## Arabidopsis thaliana Serine/threonine-protein kinase STY17 (STY17)

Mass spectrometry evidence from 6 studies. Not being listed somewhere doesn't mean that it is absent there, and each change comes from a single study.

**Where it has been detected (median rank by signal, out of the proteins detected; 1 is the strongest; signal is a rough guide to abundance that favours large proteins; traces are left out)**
- mature pollen [#1200 of 3700 (1 study)]
- seed [#4500 of 7800 (1 study)]

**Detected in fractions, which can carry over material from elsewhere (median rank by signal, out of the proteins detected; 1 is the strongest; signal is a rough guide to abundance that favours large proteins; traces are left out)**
- chloroplasts [#120 of 3700 (1 study)]
- seed, polysomes [#1300 of 6400 (1 study)]
- seed, monosomes [#1700 of 6300 (1 study)]

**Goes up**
- whole seedlings of Arabidopsis thaliana Col-0 grown 3 days in the dark; 72 h white light vs 0 h (etiolated): 1.8x (n=3)
- whole seedlings of Arabidopsis thaliana Col-0 grown 3 days in the dark; 96 h white light vs 0 h (etiolated): 2.2x (n=3)

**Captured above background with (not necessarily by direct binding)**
- anti-GFP pull-downs from leaves of adult Arabidopsis thaliana plants inoculated with Pseudomonas syringae pv. tomato DC3000 hrcC-; YFP-RH3 pull-down vs untransformed control, Pst DC3000 hrcC- inoculated: 3.5x (n=3)